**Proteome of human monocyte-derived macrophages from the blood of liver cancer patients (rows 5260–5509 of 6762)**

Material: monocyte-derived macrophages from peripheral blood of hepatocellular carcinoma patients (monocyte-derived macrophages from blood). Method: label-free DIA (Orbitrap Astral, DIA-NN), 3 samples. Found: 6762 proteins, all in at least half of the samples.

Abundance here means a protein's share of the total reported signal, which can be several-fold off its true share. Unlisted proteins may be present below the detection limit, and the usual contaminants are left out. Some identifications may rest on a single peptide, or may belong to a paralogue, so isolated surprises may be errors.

Gamma-tubulin complex component 3 (TUBGCP3): 11 ppm; Vacuolar protein sorting-associated protein 37B (VPS37B): 11 ppm; Leukocyte immunoglobulin like receptor B2 (LILRB2): 11 ppm; Protein phosphatase inhibitor 2 (PPP1R2): 11 ppm; Protein phosphatase 1 regulatory subunit 12C (PPP1R12C): 11 ppm; Nucleolar MIF4G domain-containing protein 1 (NOM1): 11 ppm; Fibrillin-2 (FBN2): 11 ppm; Zinc finger protein 609 (ZNF609): 11 ppm.
Zinc finger protein 830 (ZNF830): 11 ppm; Zinc finger FYVE domain-containing protein 16 (ZFYVE16): 11 ppm; Tumor necrosis factor alpha-induced protein 8-like protein 2 (TNFAIP8L2): 11 ppm; General transcription factor IIE subunit 1 (GTF2E1): 11 ppm; Thioredoxin domain-containing protein 8 (TXNDC8): 11 ppm; General transcription factor IIH subunit 3 (GTF2H3): 11 ppm; Integral membrane protein GPR137B (GPR137B): 11 ppm; G patch domain-containing protein 1 (GPATCH1): 11 ppm.
Zinc finger protein 384 (ZNF384): 11 ppm; Bifunctional UDP-N-acetylglucosamine 2-epimerase/N-acetylmannosamine kinase (GNE): 11 ppm; Sterile alpha motif domain-containing protein 9 (SAMD9): 11 ppm; Insulin-like growth factor-binding protein 4 (IGFBP4): 11 ppm; Protein regulator of cytokinesis 1 (PRC1): 11 ppm; Mediator of RNA polymerase II transcription subunit 22 (MED22): 11 ppm; Proline-rich AKT1 substrate 1 (AKT1S1): 11 ppm; E3 ubiquitin-protein ligase RNF139 (RNF139): 11 ppm.
Glycogen synthase kinase-3 alpha (GSK3A): 11 ppm; Kinesin-like protein KIF13B (KIF13B): 11 ppm; Pleckstrin homology-like domain family A member 1 (PHLDA1): 11 ppm; Cell surface hyaluronidase CEMIP2 (CEMIP2): 11 ppm; C-C motif chemokine 4 (CCL4): 11 ppm; Proline-rich protein 12 (PRR12): 11 ppm; All-trans-retinol 13,14-reductase (RETSAT): 11 ppm; Actin-related protein 10 (ACTR10): 11 ppm.
ATP-dependent RNA helicase DDX19B (DDX19B): 11 ppm; Proprotein convertase subtilisin/kexin type 6 (PCSK6): 11 ppm; E3 ubiquitin-protein ligase DTX3L (DTX3L): 11 ppm; PWWP domain-containing protein 2A (PWWP2A): 11 ppm; Anaphase-promoting complex subunit 4 (ANAPC4): 11 ppm; Alpha-amylase 2B (AMY2B): 11 ppm; Phosphatidylinositol 4-kinase type 2-beta (PI4K2B): 11 ppm; Metalloreductase STEAP3 (STEAP3): 11 ppm.
TRAF family member-associated NF-kappa-B activator (TANK): 11 ppm; DNL-type zinc finger protein (DNLZ): 11 ppm; Exocyst complex component 3 (EXOC3): 11 ppm; Peptidylprolyl isomerase like 2 (PPIL2): 11 ppm; Low-density lipoprotein receptor-related protein 4 (LRP4): 11 ppm; ADAM DEC1 (ADAMDEC1): 11 ppm; tRNA (32-2'-O)-methyltransferase regulator THADA (THADA): 11 ppm; Glycoprotein endo-alpha-1,2-mannosidase (MANEA): 11 ppm.
WAS protein family homolog 6 (WASH6P): 11 ppm; WD repeat-containing protein 70 (WDR70): 11 ppm; Zinc finger protein 512B (ZNF512B): 11 ppm; HCG1984214, isoform CRA_a (hCG_1984214): 11 ppm; Palmitoyltransferase ZDHHC5 (ZDHHC5): 11 ppm; Transcription initiation factor TFIID subunit 10 (TAF10): 11 ppm; ethanolamine kinase (ETNK1): 11 ppm; Adenylate cyclase type 3 (ADCY3): 11 ppm.
HCG1818442, isoform CRA_a (MCRIP1): 11 ppm; Protein Hook homolog 3 (HOOK3): 11 ppm; Nuclear factor interleukin-3-regulated protein (NFIL3): 11 ppm; Regulator of G-protein signaling 19 (RGS19): 11 ppm; Arrestin-C (ARR3): 11 ppm; Mediator of RNA polymerase II transcription subunit 11 (MED11): 11 ppm; CGG triplet repeat-binding protein 1 (CGGBP1): 11 ppm; Protein FAM114A2 (FAM114A2): 11 ppm.
Nucleolus and neural progenitor protein (NEPRO): 11 ppm; Pre-mRNA-splicing factor 18 (PRPF18): 11 ppm; Disco interacting protein 2 homolog C (DIP2C): 11 ppm; Amine oxidase [copper-containing] 3 (AOC3): 11 ppm; Suppression of tumorigenicity 7 (ST7): 11 ppm; Metal-response element-binding transcription factor 2 (MTF2): 11 ppm; Transducin beta like 1 X-linked (TBL1X): 11 ppm; Rho guanine nucleotide exchange factor 40 (ARHGEF40): 11 ppm.
DENN domain-containing protein 4C (DENND4C): 11 ppm; TBC1 domain family member 17 (TBC1D17): 11 ppm; Four and a half LIM domains 1 (FHL1): 11 ppm; Disks large homolog 3 (DLG3): 11 ppm; Myeloid leukemia factor 2 (MLF2): 11 ppm; Tumor necrosis factor receptor superfamily member 1B (TNFRSF1B): 11 ppm; Interferon regulatory factor 5 (IRF5): 11 ppm; Zinc finger protein 708 (ZNF708): 11 ppm.
DNA excision repair protein ERCC-1 (ERCC1): 11 ppm; Phosphatidylinositol 4,5-bisphosphate 3-kinase catalytic subunit gamma isoform (PIK3CG): 11 ppm; Thymidylate synthase (TYMS): 11 ppm; Nuclear receptor-binding factor 2 (NRBF2): 11 ppm; Polycomb group RING finger protein 6 (PCGF6): 11 ppm; Quinone oxidoreductase-like protein 1 (CRYZL1): 11 ppm; Protein mono-ADP-ribosyltransferase PARP10 (PARP10): 11 ppm; E3 ubiquitin-protein ligase RING2 (RNF2): 11 ppm.
Sialidase-2 (NEU2): 11 ppm; Dual specificity mitogen-activated protein kinase kinase 3 (MAP2K3): 11 ppm; DNA ligase 4 (LIG4): 11 ppm; UBX domain-containing protein 6 (UBXN6): 11 ppm; Ashwin (C2orf49): 11 ppm; Deoxyhypusine synthase (DHPS): 11 ppm; Telomerase Cajal body protein 1 (WRAP53): 11 ppm; RNA polymerase II subunit A C-terminal domain phosphatase SSU72 (SSU72): 11 ppm.
Dermatan-sulfate epimerase (DSE): 11 ppm; Egl nine homolog 1 (EGLN1): 11 ppm; Interferon induced transmembrane protein 1 (IFITM1): 11 ppm; Proteasome activator complex subunit 4 (PSME4): 11 ppm; tRNA (adenine(58)-N(1))-methyltransferase non-catalytic subunit TRM6 (TRMT6): 11 ppm; Protein phosphatase Slingshot homolog 3 (SSH3): 11 ppm; Conserved oligomeric Golgi complex subunit 7 (COG7): 11 ppm; Charged multivesicular body protein 2b (CHMP2B): 11 ppm.
UbiA prenyltransferase domain-containing protein 1 (UBIAD1): 11 ppm; Breast cancer metastasis-suppressor 1 (BRMS1): 11 ppm; Interleukin-1 receptor accessory protein (IL1RAP): 11 ppm; Profilin-3 (PFN3): 11 ppm; Inactive tyrosine-protein kinase PRAG1 (PRAG1): 11 ppm; Vitamin K-dependent gamma-carboxylase (GGCX): 11 ppm; Ras-related protein Rab-2B (RAB2B): 11 ppm; Microtubule-associated protein 1B (MAP1B): 11 ppm.
Serine/threonine-protein kinase TBK1 (TBK1): 10 ppm; Retrotransposon Gag-like protein 5 (RTL5): 10 ppm; Y+L amino acid transporter 2 (SLC7A6): 10 ppm; Serine/threonine-protein kinase Nek6 (NEK6): 10 ppm; SET binding factor 1 (SBF1): 10 ppm; Upstream-binding protein 1 (UBP1): 10 ppm; Serine/threonine-protein phosphatase 4 regulatory subunit 1 (PPP4R1): 10 ppm; Mitochondrial nicotinamide adenine dinucleotide transporter SLC25A51 (SLC25A51): 10 ppm.
Breakpoint cluster region protein (BCR): 10 ppm; Homeobox and leucine zipper protein Homez (HOMEZ): 10 ppm; Immunoglobulin superfamily member 8 (IGSF8): 10 ppm; Sorting nexin-11 (SNX11): 10 ppm; Casein kinase I isoform delta (CSNK1D): 10 ppm; Nuclear body protein SP140-like protein (SP140L): 10 ppm; Inner centromere protein (INCENP): 10 ppm; Krueppel-like factor 3 (KLF3): 10 ppm.
Cytosolic purine 5'-nucleotidase (NT5C2): 10 ppm; HMG domain-containing protein 4 (HMGXB4): 10 ppm; H/ACA ribonucleoprotein complex non-core subunit NAF1 (NAF1): 10 ppm; Sorting nexin-4 (SNX4): 10 ppm; Angiotensinogen (AGT): 10 ppm; Cytosolic Fe-S cluster assembly factor NUBP1 (NUBP1): 10 ppm; Protein FAN (NSMAF): 10 ppm; DNA ligase 1 (LIG1): 10 ppm.
Origin recognition complex subunit 1 (ORC1): 10 ppm; COP9 signalosome complex subunit 7a (COPS7A): 10 ppm; Programmed cell death protein 4 (PDCD4): 10 ppm; Protein SHQ1 homolog (SHQ1): 10 ppm; Ubiquitin carboxyl-terminal hydrolase BAP1 (BAP1): 10 ppm; MIF4G domain-containing protein (MIF4GD): 10 ppm; Solute carrier family 25 member 33 (SLC25A33): 10 ppm; Tyrosine-protein kinase receptor UFO (AXL): 10 ppm.
Target of rapamycin complex subunit LST8 (MLST8): 10 ppm; Sulfotransferase 1A2 (SULT1A2): 10 ppm; Solute carrier family 25 member 16 (SLC25A16): 10 ppm; Protein fantom (RPGRIP1L): 10 ppm; High mobility group nucleosome-binding domain-containing protein 3 (HMGN3): 10 ppm; Gephyrin (GPHN): 10 ppm; SID1 transmembrane family member 2 (SIDT2): 10 ppm; Palladin (PALLD): 10 ppm.
Peroxisomal membrane protein 2 (PXMP2): 10 ppm; Multiciliate differentiation and DNA synthesis associated cell cycle protein (MCIDAS): 10 ppm; RWD domain-containing protein 1 (RWDD1): 10 ppm; Ensconsin (MAP7): 10 ppm; Phosphatidylcholine transfer protein (PCTP): 10 ppm; Ubiquitin-like protein 4A (UBL4A): 10 ppm; ubiquitinyl hydrolase 1 (USP19): 10 ppm; Biogenesis of lysosome-related organelles complex 1 subunit 1 (BLOC1S1): 10 ppm.
Tumor necrosis factor alpha-induced protein 2 (TNFAIP2): 10 ppm; Dynactin subunit 4 (DCTN4): 10 ppm; CNK3/IPCEF1 fusion protein (CNK3/IPCEF1): 10 ppm; SAGA-associated factor 29 (SGF29): 10 ppm; HAUS augmin-like complex subunit 1 (HAUS1): 10 ppm; Uridine phosphorylase 2 (UPP2): 10 ppm; Transmembrane protein 230 (TMEM230): 10 ppm; Vesicle-associated membrane protein 4 (VAMP4): 10 ppm.
Lysocardiolipin acyltransferase 1 (LCLAT1): 10 ppm; Pumilio homolog 1 (PUM1): 10 ppm; Mitogen-activated protein kinase kinase kinase 7 (MAP3K7): 10 ppm; Beta-adrenergic receptor kinase 1 (GRK2): 10 ppm; Glutamate carboxypeptidase 2 (FOLH1): 10 ppm; Centrosomal protein of 120 kDa (CEP120): 10 ppm; Ubiquitin-conjugating enzyme E2 A (UBE2A): 10 ppm; SCY1-like protein 2 (SCYL2): 10 ppm.
Mediator of RNA polymerase II transcription subunit 6 (MED6): 10 ppm; GPI ethanolamine phosphate transferase 2, catalytic subunit (PIGG): 10 ppm; Protein Njmu-R1 (C17orf75): 10 ppm; Large ribosomal subunit protein uL22 (RPL17-C18orf32): 10 ppm; DGAT1/2-independent enzyme synthesizing storage lipids (TMEM68): 10 ppm; Acidic fibroblast growth factor intracellular-binding protein (FIBP): 10 ppm; 40S ribosomal protein S15a (H3BN98): 10 ppm; Mediator of RNA polymerase II transcription subunit 19 (MED19): 10 ppm.
Mitogen-activated protein kinase 9 (MAPK9): 10 ppm; Cellular retinoic acid-binding protein 2 (CRABP2): 10 ppm; Caspase 8 (CASP8): 10 ppm; Dysferlin (DYSF): 10 ppm; Collagen alpha-1(XVIII) chain (COL18A1): 10 ppm; Protein transport protein Sec24A (SEC24A): 10 ppm; Rho GTPase-activating protein 33 (ARHGAP33): 10 ppm; KH domain-containing, RNA-binding, signal transduction-associated protein 3 (KHDRBS3): 10 ppm.
Molybdopterin synthase catalytic subunit (MOCS2): 10 ppm; Putative RNA-binding protein 15B (RBM15B): 10 ppm; Serine/threonine-protein phosphatase 2A 56 kDa regulatory subunit (PPP2R5C): 10 ppm; Uridine diphosphate glucose pyrophosphatase NUDT14 (NUDT14): 10 ppm; Transmembrane protein 270 (TMEM270): 10 ppm; F-box only protein 38 (FBXO38): 10 ppm; Migration and invasion enhancer 1 (MIEN1): 10 ppm; Chromatin assembly factor 1 subunit B (CHAF1B): 10 ppm.
Sterile alpha motif domain-containing protein 9-like (SAMD9L): 10 ppm; Histone acetyltransferase KAT8 (KAT8): 10 ppm; tRNA-uridine aminocarboxypropyltransferase 1 (DTWD1): 10 ppm; Ribonuclease P protein subunit p14 (RPP14): 10 ppm; cAMP-dependent protein kinase catalytic subunit beta (PRKACB): 10 ppm; Interferon-inducible double-stranded RNA-dependent protein kinase activator A (PRKRA): 10 ppm; Lysine-specific demethylase 6A (KDM6A): 9.9 ppm; Transcription factor Jun (JUN): 9.9 ppm.
Splicing factor YJU2 (YJU2): 9.9 ppm; Leucine-rich repeat-containing protein 1 (LRRC1): 9.9 ppm; SNARE-associated protein Snapin (SNAPIN): 9.9 ppm; F-box only protein 28 (FBXO28): 9.9 ppm; Protein kinase C alpha type (PRKCA): 9.9 ppm; Nuclear receptor coactivator 3 (NCOA3): 9.9 ppm; NF-kappa-B inhibitor-interacting Ras-like protein 2 (NKIRAS2): 9.9 ppm; N-acylneuraminate-9-phosphatase (NANP): 9.9 ppm.
Vacuolar protein sorting-associated protein 33B (VPS33B): 9.9 ppm; Phosphoinositide 3-kinase regulatory subunit 4 (PIK3R4): 9.9 ppm; YEATS domain-containing protein 2 (YEATS2): 9.9 ppm; Protein tyrosine phosphatase type IVA 1 (PTP4A1): 9.9 ppm; Charged multivesicular body protein 7 (CHMP7): 9.8 ppm; UL16-binding protein 2 (ULBP2): 9.8 ppm; Ras association domain-containing protein 2 (RASSF2): 9.8 ppm; Mediator of RNA polymerase II transcription subunit 12 (MED12): 9.8 ppm.
Suppressor of IKBKE 1 (SIKE1): 9.8 ppm; Gasdermin-E (GSDME): 9.8 ppm; Epoxide hydrolase 4 (EPHX4): 9.8 ppm; Intermembrane lipid transfer protein VPS13A (VPS13A): 9.8 ppm; Carbohydrate sulfotransferase 14 (CHST14): 9.8 ppm; Neutral amino acid uniporter 4 (SLC36A4): 9.8 ppm; F-box/LRR-repeat protein 20 (FBXL20): 9.8 ppm; COMM domain-containing protein 8 (COMMD8): 9.8 ppm.
Golgin-45 (BLZF1): 9.8 ppm; Ubiquitin-associated domain-containing protein 1 (UBAC1): 9.8 ppm; Origin recognition complex subunit 3 (ORC3): 9.7 ppm; Ras-related protein Rab-23 (RAB23): 9.7 ppm; Caspase recruitment domain-containing protein 8 (CARD8): 9.7 ppm; Sarcolemmal membrane-associated protein (SLMAP): 9.7 ppm; Ubiquitin carboxyl-terminal hydrolase 9Y (USP9Y): 9.7 ppm; SLAM family member 7 (SLAMF7): 9.7 ppm.
Pleckstrin homology domain-containing family M member 2 (PLEKHM2): 9.7 ppm; Butyrophilin subfamily 3 member A3 (BTN3A3): 9.7 ppm; Sideroflexin-5 (SFXN5): 9.7 ppm; CXXC-type zinc finger protein 1 (CXXC1): 9.7 ppm; Coagulation factor XIII A chain (F13A1): 9.7 ppm; CCR4-NOT transcription complex subunit 2 (CNOT2): 9.7 ppm; CREB-binding protein (CREBBP): 9.7 ppm; Centromere protein V-like protein 1 (CENPVL1): 9.7 ppm.
OCIA domain-containing protein 2 (OCIAD2): 9.7 ppm; Leucine zipper putative tumor suppressor 2 (LZTS2): 9.7 ppm.